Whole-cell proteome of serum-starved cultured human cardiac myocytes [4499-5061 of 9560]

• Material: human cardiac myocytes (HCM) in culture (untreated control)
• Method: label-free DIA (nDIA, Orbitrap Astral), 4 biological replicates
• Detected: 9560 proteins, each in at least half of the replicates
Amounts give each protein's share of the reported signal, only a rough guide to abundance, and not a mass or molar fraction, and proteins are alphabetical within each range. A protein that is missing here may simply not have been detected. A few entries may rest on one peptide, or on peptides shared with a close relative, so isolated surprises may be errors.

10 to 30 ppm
gene	description
ABCC3	ATP-binding cassette sub-family C member 3
ABHD5	1-acylglycerol-3-phosphate O-acyltransferase ABHD5
ABI3BP	Target of Nesh-SH3
ACAD11	Acyl-CoA dehydrogenase family member 11
ACOX3	Peroxisomal acyl-coenzyme A oxidase 3
ACSL6	Long-chain-fatty-acid--CoA ligase 6
ACSS2	Acetyl-coenzyme A synthetase, cytoplasmic
ADAMTS1	A disintegrin and metalloproteinase with thrombospondin motifs 1
ADNP	Activity-dependent neuroprotector homeobox protein
AGA	N(4)-(beta-N-acetylglucosaminyl)-L-asparaginase
AGAP3	Arf-GAP with GTPase, ANK repeat and PH domain-containing protein 3
AGFG2	Arf-GAP domain and FG repeat-containing protein 2
AGPAT2	1-acyl-sn-glycerol-3-phosphate acyltransferase beta
AGRN	Agrin
AGTRAP	Type-1 angiotensin II receptor-associated protein
AKAP17A	A-kinase anchor protein 17A
AKAP8	A-kinase anchor protein 8
ALG9	Alpha-1,2-mannosyltransferase ALG9
ALKBH5	RNA demethylase ALKBH5
AMPH	Amphiphysin
ANAPC16	Anaphase-promoting complex subunit 16
ANAPC5	Anaphase-promoting complex subunit 5
ANKRD13A	Ankyrin repeat domain-containing protein 13A
ANKZF1	tRNA endonuclease ANKZF1
ANTXR1	Anthrax toxin receptor 1
ANTXR2	Anthrax toxin receptor 2
AP1G2	AP-1 complex subunit gamma-like 2
APAF1	Apoptotic protease-activating factor 1
APBB1	Amyloid beta precursor protein binding family B member 1
APOBEC3F	DNA dC->dU-editing enzyme APOBEC-3F
ARFIP2	Arfaptin-2
ARHGAP12	Rho GTPase-activating protein 12
ARHGAP5	Rho GTPase-activating protein 5
ARHGAP6	Rho GTPase-activating protein 6
ARHGEF12	Rho guanine nucleotide exchange factor 12
ARHGEF17	Rho guanine nucleotide exchange factor 17
ARHGEF18	Rho guanine nucleotide exchange factor 18
ARID1B	AT-rich interactive domain-containing protein 1B
ARL6IP6	ADP-ribosylation factor-like protein 6-interacting protein 6
ASF1A	Histone chaperone ASF1A
ASH2L	Set1/Ash2 histone methyltransferase complex subunit ASH2
ATE1	Arginyl-tRNA--protein transferase 1
ATG12	Ubiquitin-like protein ATG12
ATN1	Atrophin-1
ATP13A3	Polyamine-transporting ATPase 13A3
ATPAF1	ATP synthase mitochondrial F1 complex assembly factor 1
ATPAF2	ATP synthase mitochondrial F1 complex assembly factor 2
ATRX	Transcriptional regulator ATRX
AURKAIP1	Small ribosomal subunit protein mS38
AXL	Tyrosine-protein kinase receptor UFO
BAD	Bcl2-associated agonist of cell death
BBS7	BBSome complex member BBS7
BICD1	Protein bicaudal D homolog 1
BLOC1S3	Biogenesis of lysosome-related organelles complex 1 subunit 3
BLOC1S4	Biogenesis of lysosome-related organelles complex 1 subunit 4
BNIP3	BCL2/adenovirus E1B 19 kDa protein-interacting protein 3
BRAP	BRCA1-associated protein
BRD1	Bromodomain-containing protein 1
BRD3	Bromodomain-containing protein 3
BRI3BP	BRI3-binding protein
BRWD1	Bromodomain and WD repeat-containing protein 1
BTAF1	TATA-binding protein-associated factor 172
C14orf119	Uncharacterized protein C14orf119
C17orf75	Protein Njmu-R1
C1D	Nuclear nucleic acid-binding protein C1D
C1GALT1	Glycoprotein-N-acetylgalactosamine 3-beta-galactosyltransferase 1
C1orf122	Uncharacterized protein C1orf122
C1orf52	UPF0690 protein C1orf52
C1R	Complement C1r subcomponent
C1S	Complement C1s subcomponent
CA12	Carbonic anhydrase 12
CANT1	Soluble calcium-activated nucleotidase 1
CARMIL2	Capping protein, Arp2/3 and myosin-I linker protein 2
CBLB	E3 ubiquitin-protein ligase CBL-B
CBLL1	E3 ubiquitin-protein ligase Hakai
CBX8	Chromobox protein homolog 8
CCDC137	Coiled-coil domain-containing protein 137
CCM2	Cerebral cavernous malformations 2 protein
CCND1	G1/S-specific cyclin-D1
CCNK	Cyclin-K
CCR1	C-C chemokine receptor type 1
CDC34	Ubiquitin-conjugating enzyme E2 R1
CDK18	Cyclin-dependent kinase 18
CDKAL1	Threonylcarbamoyladenosine tRNA methylthiotransferase
CENPB	Major centromere autoantigen B
CEP131	Centrosomal protein of 131 kDa
CHCHD6	MICOS complex subunit MIC25
CHD1	Chromodomain-helicase-DNA-binding protein 1
CHD8	Chromodomain-helicase-DNA-binding protein 8
CHST14	Carbohydrate sulfotransferase 14
CHSY1	Chondroitin sulfate synthase 1
CHTF18	Chromosome transmission fidelity protein 18 homolog
CHTF8	Chromosome transmission fidelity protein 8 homolog
CIC	Protein capicua homolog
CIR1	Corepressor interacting with RBPJ 1
CLCN3	H(+)/Cl(-) exchange transporter 3
CLIC2	Chloride intracellular channel protein 2
CMTM3	CKLF-like MARVEL transmembrane domain-containing protein 3
CNBP	CCHC-type zinc finger nucleic acid binding protein
CNIH3	Protein cornichon homolog 3
CNOT11	CCR4-NOT transcription complex subunit 11
COA7	Cytochrome c oxidase assembly factor 7
COBLL1	Cordon-bleu protein-like 1
COG3	Conserved oligomeric Golgi complex subunit 3
COG8	Conserved oligomeric Golgi complex subunit 8
COL4A2	Collagen alpha-2(IV) chain
COL5A2	Collagen alpha-2(V) chain
CORO2B	Coronin-2B
COX15	Heme A synthase COX15
CRABP1	Cellular retinoic acid-binding protein 1
CREBBP	CREB-binding protein
CRHBP	Corticotropin-releasing factor-binding protein
CRNKL1	Crooked neck-like protein 1
CRTC2	CREB-regulated transcription coactivator 2
CRYBG3	Very large A-kinase anchor protein
CRYL1	Lambda-crystallin homolog
CTBS	Di-N-acetylchitobiase
CTIF	CBP80/20-dependent translation initiation factor
CTR9	RNA polymerase-associated protein CTR9 homolog
CYHR1	Cysteine and histidine-rich protein 1
DAB2IP	Disabled homolog 2-interacting protein
DCAF1	DDB1- and CUL4-associated factor 1
DCAF7	DDB1- and CUL4-associated factor 7
DCN	Decorin
DCP1A	mRNA-decapping enzyme 1A
DCUN1D4	DCN1-like protein 4
DDX19B	ATP-dependent RNA helicase DDX19B
DDX31	ATP-dependent DNA helicase DDX31
DDX51	ATP-dependent RNA helicase DDX51
DENND4C	DENN domain-containing protein 4C
DGLUCY	D-glutamate cyclase, mitochondrial
DGUOK	Deoxyguanosine kinase, mitochondrial
DHODH	Dihydroorotate dehydrogenase (quinone), mitochondrial
DHX16	Pre-mRNA-splicing factor ATP-dependent RNA helicase DHX16
DLGAP5	Disks large-associated protein 5
DMAP1	DNA methyltransferase 1-associated protein 1
DNAJC1	DnaJ homolog subfamily C member 1
DNAJC17	DnaJ homolog subfamily C member 17
DNAJC21	DnaJ homolog subfamily C member 21
DOCK9	Dedicator of cytokinesis protein 9
DOK1	Docking protein 1
DOP1B	Protein DOP1B
DPF2	Zinc finger protein ubi-d4
DPYSL4	Dihydropyrimidinase-related protein 4
DTNBP1	Dysbindin
DUS2	tRNA-dihydrouridine(20) synthase [NAD(P)+]-like
DVL2	Segment polarity protein dishevelled homolog DVL-2
DYM	Dymeclin
DYNLT3	Dynein light chain Tctex-type 3
DYSF	Dysferlin
EEF1A2	Elongation factor 1-alpha 2
ELP4	Elongator complex protein 4
ELP6	Elongator complex protein 6
EML1	Echinoderm microtubule-associated protein-like 1
EMP3	Epithelial membrane protein 3
EOGT	EGF domain-specific O-linked N-acetylglucosamine transferase
EPB41L3	Band 4.1-like protein 3
EPB41L5	Band 4.1-like protein 5
EPM2AIP1	EPM2A-interacting protein 1
ERBB4	Receptor tyrosine-protein kinase erbB-4
ERCC6	DNA excision repair protein ERCC-6
ERI3	ERI1 exoribonuclease 3
ESF1	ESF1 homolog
EXOSC1	Exosome complex component CSL4
FAM120B	Constitutive coactivator of peroxisome proliferator-activated receptor gamma
FAM133B	Protein FAM133B
FANCI	Fanconi anemia group I protein
FASTKD2	FAST kinase domain-containing protein 2, mitochondrial
FASTKD5	FAST kinase domain-containing protein 5, mitochondrial
FBLN5	Fibulin-5
FBLN7	Fibulin-7
FBXL19	F-box/LRR-repeat protein 19
FBXO3	F-box only protein 3
FCHO2	F-BAR domain only protein 2
FHL3	Four and a half LIM domains protein 3
FIBP	Acidic fibroblast growth factor intracellular-binding protein
FMC1	Protein FMC1 homolog
FNBP1	Formin-binding protein 1
FOXK2	Forkhead box protein K2
FOXP1	Forkhead box protein P1
FRMD4A	FERM domain-containing protein 4A
G6PC3	Glucose-6-phosphatase 3
GALC	Galactocerebrosidase
GAMT	Guanidinoacetate N-methyltransferase
GAS6	Growth arrest-specific protein 6
GGT7	Glutathione hydrolase 7
GHDC	GH3 domain-containing protein
GID8	Glucose-induced degradation protein 8 homolog
GLT8D1	Glycosyltransferase 8 domain-containing protein 1
GLT8D2	Glycosyltransferase 8 domain-containing protein 2
GMPR	GMP reductase 1
GNA12	Guanine nucleotide-binding protein subunit alpha-12
GNG5	Guanine nucleotide-binding protein G(I)/G(S)/G(O) subunit gamma-5
GNPAT	Dihydroxyacetone phosphate acyltransferase
GPD1L	Glycerol-3-phosphate dehydrogenase 1-like protein
GPR108	Protein GPR108
GTF2H2	General transcription factor IIH subunit 2
GTPBP10	GTP-binding protein 10
GULP1	PTB domain-containing engulfment adapter protein 1
H2AX	Histone H2AX
HAUS4	HAUS augmin-like complex subunit 4
HCCS	Holocytochrome c-type synthase
HCN4	Potassium/sodium hyperpolarization-activated cyclic nucleotide-gated channel 4
HEMK2	Methyltransferase HEMK2
HERC2	E3 ubiquitin-protein ligase HERC2
HEXIM1	Protein HEXIM1
HINT3	Adenosine 5'-monophosphoramidase HINT3
HIP1	Huntingtin-interacting protein 1
HLCS	Biotin--protein ligase
HPS6	BLOC-2 complex member HPS6
HSPA12A	Heat shock 70 kDa protein 12A
IFIT2	Interferon-induced protein with tetratricopeptide repeats 2
IGFBP6	Insulin-like growth factor-binding protein 6
INIP	SOSS complex subunit C
INO80B	INO80 complex subunit B
INPP5K	Inositol polyphosphate 5-phosphatase K
INSR	Insulin receptor
INTS10	Integrator complex subunit 10
INTS13	Integrator complex subunit 13
INTS4	Integrator complex subunit 4
IQGAP3	Ras GTPase-activating-like protein IQGAP3
IRF3	Interferon regulatory factor 3
IRS1	Insulin receptor substrate 1
ISCA2	Iron-sulfur cluster assembly 2 homolog, mitochondrial
ISCU	Iron-sulfur cluster assembly enzyme ISCU
ITCH	E3 ubiquitin-protein ligase Itchy homolog
ITFG1	T-cell immunomodulatory protein
JMJD6	Bifunctional arginine demethylase and lysyl-hydroxylase JMJD6
JUN	Transcription factor Jun
KDM3B	Lysine-specific demethylase 3B
KIAA0319L	Dyslexia-associated protein KIAA0319-like protein
KIAA1143	Uncharacterized protein KIAA1143
KNSTRN	Small kinetochore-associated protein
KRI1	Protein KRI1 homolog
KRT10	Keratin, type I cytoskeletal 10
KRT2	Keratin, type II cytoskeletal 2 epidermal
KRT9	Keratin, type I cytoskeletal 9
LAMA1	Laminin subunit alpha-1
LAMA4	Laminin subunit alpha-4
LAMA5	Laminin subunit alpha-5
LARS2	Leucine--tRNA ligase, mitochondrial
LHPP	Phospholysine phosphohistidine inorganic pyrophosphate phosphatase
LIMD1	LIM domain-containing protein 1
LPAR1	Lysophosphatidic acid receptor 1
LPCAT4	Lysophospholipid acyltransferase LPCAT4
LPIN1	Phosphatidate phosphatase LPIN1
LRP10	Low-density lipoprotein receptor-related protein 10
LRRC20	Leucine-rich repeat-containing protein 20
LRRC32	Transforming growth factor beta activator LRRC32
LRRC8C	Volume-regulated anion channel subunit LRRC8C
LRWD1	Leucine-rich repeat and WD repeat-containing protein 1
LYRM4	LYR motif-containing protein 4
MAD2L1BP	MAD2L1-binding protein
MAP3K3	Mitogen-activated protein kinase kinase kinase 3
MAP3K4	Mitogen-activated protein kinase kinase kinase 4
MAP4K5	Mitogen-activated protein kinase kinase kinase kinase 5
MAP7	Ensconsin
MAPK13	Mitogen-activated protein kinase 13
MAST2	Microtubule-associated serine/threonine-protein kinase 2
MAX	Protein max
MB21D2	Nucleotidyltransferase MB21D2
MDC1	Mediator of DNA damage checkpoint protein 1
MDK	Midkine
MEAF6	Chromatin modification-related protein MEAF6
MED12	Mediator of RNA polymerase II transcription subunit 12
MED16	Mediator of RNA polymerase II transcription subunit 16
MED22	Mediator of RNA polymerase II transcription subunit 22
MED24	Mediator of RNA polymerase II transcription subunit 24
MED25	Mediator of RNA polymerase II transcription subunit 25
MED30	Mediator of RNA polymerase II transcription subunit 30
MED6	Mediator of RNA polymerase II transcription subunit 6
METTL5	rRNA N(6)-adenosine-methyltransferase METTL5
METTL9	Protein-L-histidine N-pros-methyltransferase
MFAP1	Microfibrillar-associated protein 1
MGME1	Mitochondrial genome maintenance exonuclease 1
MIA2	Melanoma inhibitory activity protein 2
MICU1	Calcium uptake protein 1, mitochondrial
MICU2	Calcium uptake protein 2, mitochondrial
MIER1	Mesoderm induction early response protein 1
MINDY3	Ubiquitin carboxyl-terminal hydrolase MINDY-3
MINK1	Misshapen-like kinase 1
MIOS	GATOR2 complex protein MIOS
MLF2	Myeloid leukemia factor 2
MLH1	DNA mismatch repair protein Mlh1
MMAA	Methylmalonic aciduria type A protein, mitochondrial
MMADHC	Cobalamin trafficking protein CblD
MNAT1	CDK-activating kinase assembly factor MAT1
MOB1A	MOB kinase activator 1A
MOB2	MOB kinase activator 2
MORC2	ATPase MORC2
MPC1	Mitochondrial pyruvate carrier 1
MPHOSPH10	U3 small nucleolar ribonucleoprotein protein MPP10
MRFAP1	MORF4 family-associated protein 1
MRPL27	Large ribosomal subunit protein bL27m
MRPL52	Large ribosomal subunit protein mL52
MRPL55	Large ribosomal subunit protein mL55
MRPL57	Large ribosomal subunit protein mL63
MRPS12	Small ribosomal subunit protein uS12m
MRPS18B	Small ribosomal subunit protein mS40
MRPS24	Small ribosomal subunit protein uS3m
MSRA	Mitochondrial peptide methionine sulfoxide reductase
MT-ND5	NADH-ubiquinone oxidoreductase chain 5
MTCL1	Microtubule cross-linking factor 1
MTFR1L	Mitochondrial fission regulator 1-like
MTFR2	Mitochondrial fission regulator 2
MTHFR	Methylenetetrahydrofolate reductase (NADPH)
MTM1	Myotubularin
MYO10	Unconventional myosin-X
MZT1	Mitotic-spindle organizing protein 1
MZT2B	Mitotic-spindle organizing protein 2B
NCAM2	Neural cell adhesion molecule 2
NCBP3	Nuclear cap-binding protein subunit 3
NCS1	Neuronal calcium sensor 1
NDE1	Nuclear distribution protein nudE homolog 1
NDUFA1	NADH dehydrogenase [ubiquinone] 1 alpha subcomplex subunit 1
NDUFA4L2	NADH dehydrogenase [ubiquinone] 1 alpha subcomplex subunit 4-like 2
NELFA	Negative elongation factor A
NEU1	Sialidase-1
NFIX	Nuclear factor 1 X-type
NFKBIB	NF-kappa-B inhibitor beta
NGDN	Neuroguidin
NGLY1	Peptide-N(4)-(N-acetyl-beta-glucosaminyl)asparagine amidase
NLE1	Notchless protein homolog 1
NME7	Nucleoside diphosphate kinase homolog 7
NMRAL1	NmrA-like family domain-containing protein 1
NOL10	Nucleolar protein 10
NPAS2	Neuronal PAS domain-containing protein 2
NRF1	Nuclear respiratory factor 1
NSMCE3	Non-structural maintenance of chromosomes element 3 homolog
NUDT10	Diphosphoinositol polyphosphate phosphohydrolase 3-alpha
NUDT19	Acyl-coenzyme A diphosphatase NUDT19
OARD1	ADP-ribose glycohydrolase OARD1
ODR4	Protein odr-4 homolog
OGFOD3	2-oxoglutarate and iron-dependent oxygenase domain-containing protein 3
OMA1	Metalloendopeptidase OMA1, mitochondrial
OPA3	Optic atrophy 3 protein
OSGEPL1	tRNA N6-adenosine threonylcarbamoyltransferase, mitochondrial
OSTM1	Osteopetrosis-associated transmembrane protein 1
OTUD7B	OTU domain-containing protein 7B
PACS2	Phosphofurin acidic cluster sorting protein 2
PACSIN3	Protein kinase C and casein kinase substrate in neurons protein 3
PARL	Presenilin-associated rhomboid-like protein, mitochondrial
PCGF1	Polycomb group RING finger protein 1
PDE4DIP	Myomegalin
PDE5A	cGMP-specific 3',5'-cyclic phosphodiesterase
PDGFRA	Platelet-derived growth factor receptor alpha
PDRG1	p53 and DNA damage-regulated protein 1
PEX13	Peroxisomal membrane protein PEX13
PEX5	Peroxisomal targeting signal 1 receptor
PGK2	Phosphoglycerate kinase 2
PGM2L1	Glucose 1,6-bisphosphate synthase
PGPEP1	Pyroglutamyl-peptidase 1
PHC3	Polyhomeotic-like protein 3
PHF23	PHD finger protein 23
PHIP	PH-interacting protein
PHKB	Phosphorylase b kinase regulatory subunit beta
PHYHD1	Phytanoyl-CoA dioxygenase domain-containing protein 1
PIGO	GPI ethanolamine phosphate transferase 3, catalytic subunit
PIK3R2	Phosphatidylinositol 3-kinase regulatory subunit beta
PIKFYVE	1-phosphatidylinositol 3-phosphate 5-kinase
PIP4P2	Type 2 phosphatidylinositol 4,5-bisphosphate 4-phosphatase
PIP5K1A	Phosphatidylinositol 4-phosphate 5-kinase type-1 alpha
PITPNM1	Membrane-associated phosphatidylinositol transfer protein 1
PLCB1	1-phosphatidylinositol 4,5-bisphosphate phosphodiesterase beta-1
PLCD1	1-phosphatidylinositol 4,5-bisphosphate phosphodiesterase delta-1
PLEKHF2	Pleckstrin homology domain-containing family F member 2
PLPP6	Polyisoprenoid diphosphate/phosphate phosphohydrolase PLPP6
PNO1	RNA-binding protein PNO1
POLD3	DNA polymerase delta subunit 3
POLE4	DNA polymerase epsilon subunit 4
POLG2	DNA polymerase subunit gamma-2
POLR1F	DNA-directed RNA polymerase I subunit RPA43
POLR3E	DNA-directed RNA polymerase III subunit RPC5
POP7	Ribonuclease P protein subunit p20
PPP1R11	E3 ubiquitin-protein ligase PPP1R11
PPP4R2	Serine/threonine-protein phosphatase 4 regulatory subunit 2
PPP6R1	Serine/threonine-protein phosphatase 6 regulatory subunit 1
PRAMEF19	PRAME family member 19
PREPL	Prolyl endopeptidase-like
PRKAB2	5'-AMP-activated protein kinase subunit beta-2
PRKD1	Serine/threonine-protein kinase D1
PRMT3	Protein arginine N-methyltransferase 3
PRMT6	Protein arginine N-methyltransferase 6
PRMT7	Protein arginine N-methyltransferase 7
PRPF39	Pre-mRNA-processing factor 39
PRRX2	Paired mesoderm homeobox protein 2
PRSS23	Serine protease 23
PRXL2B	Prostamide/prostaglandin F synthase
PSD3	PH and SEC7 domain-containing protein 3
PSMG3	Proteasome assembly chaperone 3
PTDSS2	Phosphatidylserine synthase 2
PTEN	Phosphatidylinositol 3,4,5-trisphosphate 3-phosphatase and dual-specificity protein phosphatase PTEN
PTPRF	Receptor-type tyrosine-protein phosphatase F
PTRH1	Peptidyl-tRNA hydrolase
PURG	Purine-rich element-binding protein gamma
PXMP2	Peroxisomal membrane protein 2
QTRT2	Queuine tRNA-ribosyltransferase accessory subunit 2
RAB29	Ras-related protein Rab-7L1
RAB5IF	GEL complex subunit OPTI
RABGAP1L	Rab GTPase-activating protein 1-like
RABL2A	Rab-like protein 2A
RANBP10	Ran-binding protein 10
RAPGEF2	Rap guanine nucleotide exchange factor 2
RASA3	Ras GTPase-activating protein 3
RB1	Retinoblastoma-associated protein
RBCK1	RanBP-type and C3HC4-type zinc finger-containing protein 1
RBM26	RNA-binding protein 26
RCOR3	REST corepressor 3
RDH10	Retinol dehydrogenase 10
RGS10	Regulator of G-protein signaling 10
RIC8B	Chaperone Ric-8B
RIMOC1	RAB7A-interacting MON1-CCZ1 complex subunit 1
RIOK1	Serine/threonine-protein kinase RIO1
RIOX1	Ribosomal oxygenase 1
RMDN2	Regulator of microtubule dynamics protein 2
RNASEH2C	Ribonuclease H2 subunit C
RNF126	E3 ubiquitin-protein ligase RNF126
RNF14	E3 ubiquitin-protein ligase RNF14
RNF181	E3 ubiquitin-protein ligase RNF181
RNF31	E3 ubiquitin-protein ligase RNF31
ROMO1	Reactive oxygen species modulator 1
RPF1	Ribosome production factor 1
RPP25	Ribonuclease P protein subunit p25
RPS6KA4	Ribosomal protein S6 kinase alpha-4
RTF2	Replication termination factor 2
SAC3D1	SAC3 domain-containing protein 1
SACS	Sacsin
SAMD9	Sterile alpha motif domain-containing protein 9
SAMD9L	Sterile alpha motif domain-containing protein 9-like
SARM1	NAD(+) hydrolase SARM1
SASH1	SAM and SH3 domain-containing protein 1
SBF1	Myotubularin-related protein 5
SBNO1	Protein strawberry notch homolog 1
SBNO2	Protein strawberry notch homolog 2
SCO2	Protein SCO2 homolog, mitochondrial
SEC11C	Signal peptidase complex catalytic subunit SEC11C
SELENOI	Ethanolaminephosphotransferase 1
SELENOK	Selenoprotein K
SELENON	Selenoprotein N
SERF2	Small EDRK-rich factor 2
SERINC1	Serine incorporator 1
SFN	14-3-3 protein sigma
SH3D19	SH3 domain-containing protein 19
SIAH2	E3 ubiquitin-protein ligase SIAH2
SIDT2	SID1 transmembrane family member 2
SIN3A	Paired amphipathic helix protein Sin3a
SIPA1L3	Signal-induced proliferation-associated 1-like protein 3
SLC11A2	Natural resistance-associated macrophage protein 2
SLC14A1	Urea transporter 1
SLC25A15	Mitochondrial ornithine transporter 1
SLC25A32	Solute carrier family 25 member 32
SLC30A5	Proton-coupled zinc antiporter SLC30A5
SLFN11	Schlafen family member 11
SLX9	Ribosome biogenesis protein SLX9 homolog
SMARCA2	SWI/SNF-related matrix-associated actin-dependent regulator of chromatin subfamily A member 2
SMARCD2	SWI/SNF-related matrix-associated actin-dependent regulator of chromatin subfamily D member 2
SMN1	Survival motor neuron protein
SMPD1	Sphingomyelin phosphodiesterase
SNCB	Beta-synuclein
SNX15	Sorting nexin-15
SORBS2	Sorbin and SH3 domain-containing protein 2
SORT1	Sortilin
SOWAHC	Ankyrin repeat domain-containing protein SOWAHC
SPAG1	Sperm-associated antigen 1
SPAST	Spastin
SPG7	Mitochondrial inner membrane m-AAA protease component paraplegin
SPTY2D1	Protein SPT2 homolog
SREK1	Splicing regulatory glutamine/lysine-rich protein 1
SS18	Protein SSXT
SSBP3	Single-stranded DNA-binding protein 3
STEEP1	STING ER exit protein
STK17A	Serine/threonine-protein kinase 17A
STX10	Syntaxin-10
STX18	Syntaxin-18
STXBP5	Syntaxin-binding protein 5
SUGP2	SURP and G-patch domain-containing protein 2
SUMF1	Formylglycine-generating enzyme
SUPV3L1	ATP-dependent RNA helicase SUPV3L1, mitochondrial
SUZ12	Polycomb protein SUZ12
SYNC	Syncoilin
TAMM41	Phosphatidate cytidylyltransferase, mitochondrial
TANC1	Protein TANC1
TAOK2	Serine/threonine-protein kinase TAO2
TARBP2	RISC-loading complex subunit TARBP2
TARS2	Threonine--tRNA ligase, mitochondrial
TASOR	Protein TASOR
TBC1D4	TBC1 domain family member 4
TBC1D8B	TBC1 domain family member 8B
TBCK	TBC domain-containing protein kinase-like protein
TCEAL3	Transcription elongation factor A protein-like 3
TCF25	Ribosome quality control complex subunit TCF25
TENM2	Teneurin-2
TEP1	Telomerase protein component 1
TERF2IP	Telomeric repeat-binding factor 2-interacting protein 1
TFB1M	Dimethyladenosine transferase 1, mitochondrial
TGFBRAP1	Transforming growth factor-beta receptor-associated protein 1
THNSL1	Threonine synthase-like 1
TIMM10B	Mitochondrial import inner membrane translocase subunit Tim10 B
TIMM23	Mitochondrial import inner membrane translocase subunit Tim23
TIMM8B	Mitochondrial import inner membrane translocase subunit Tim8 B
TMED8	Protein TMED8
TMEM131	Transmembrane protein 131
TMEM41A	Transmembrane protein 41A
TMF1	TATA element modulatory factor
TMUB1	Transmembrane and ubiquitin-like domain-containing protein 1
TNS2	Tensin-2
TOM1L1	TOM1-like protein 1
TP53	Cellular tumor antigen p53
TPD52L1	Tumor protein D53
TRAPPC11	Trafficking protein particle complex subunit 11
TRIM26	Tripartite motif-containing protein 26
TRIM56	E3 ubiquitin-protein ligase TRIM56
TRMT1L	tRNA (guanine(27)-N(2))-dimethyltransferase
TSC22D4	TSC22 domain family protein 4
TTC17	Tetratricopeptide repeat protein 17
TTL	Tubulin--tyrosine ligase
TUBGCP4	Gamma-tubulin complex component 4
TXLNG	Gamma-taxilin
TXNIP	Thioredoxin-interacting protein
TYW5	tRNA wybutosine-synthesizing protein 5
UBASH3B	Ubiquitin-associated and SH3 domain-containing protein B
UBE2D1	Ubiquitin-conjugating enzyme E2 D1
UBR7	Putative E3 ubiquitin-protein ligase UBR7
URB1	Nucleolar pre-ribosomal-associated protein 1
URI1	Unconventional prefoldin RPB5 interactor 1
USP34	Ubiquitin carboxyl-terminal hydrolase 34
UTP25	U3 small nucleolar RNA-associated protein 25 homolog
UVRAG	UV radiation resistance-associated gene protein
UXS1	UDP-glucuronic acid decarboxylase 1
VPS13D	Intermembrane lipid transfer protein VPS13D
VPS41	Vacuolar protein sorting-associated protein 41 homolog
VPS50	Syndetin
VTI1A	Vesicle transport through interaction with t-SNAREs homolog 1A
WARS2	Tryptophan--tRNA ligase, mitochondrial
WDFY3	WD repeat and FYVE domain-containing protein 3
WDHD1	WD repeat and HMG-box DNA-binding protein 1
WDR13	WD repeat-containing protein 13
WDR35	WD repeat-containing protein 35
WDR4	tRNA (guanine-N(7)-)-methyltransferase non-catalytic subunit WDR4
WDR45	WD repeat domain phosphoinositide-interacting protein 4
WDR47	WD repeat-containing protein 47
WDR91	WD repeat-containing protein 91
WNT7A	Protein Wnt-7a
XAB2	Pre-mRNA-splicing factor SYF1
XIAP	E3 ubiquitin-protein ligase XIAP
XPC	DNA repair protein complementing XP-C cells
XPNPEP3	Xaa-Pro aminopeptidase 3
ZBTB32	Zinc finger and BTB domain-containing protein 32
ZC3H13	Zinc finger CCCH domain-containing protein 13
ZC3H18	Zinc finger CCCH domain-containing protein 18
ZC3H7A	Zinc finger CCCH domain-containing protein 7A
ZC3HAV1L	Zinc finger CCCH-type antiviral protein 1-like
ZCCHC3	Zinc finger CCHC domain-containing protein 3
ZCCHC8	Zinc finger CCHC domain-containing protein 8
ZDHHC5	Palmitoyltransferase ZDHHC5
ZFP36L1	mRNA decay activator protein ZFP36L1
ZFP91	E3 ubiquitin-protein ligase ZFP91
ZFYVE16	Zinc finger FYVE domain-containing protein 16
ZFYVE19	Abscission/NoCut checkpoint regulator
ZNF593	Zinc finger protein 593
ZNF622	Cytoplasmic 60S subunit biogenesis factor ZNF622
ZNF668	Zinc finger protein 668
ZNG1A	Zinc-regulated GTPase metalloprotein activator 1A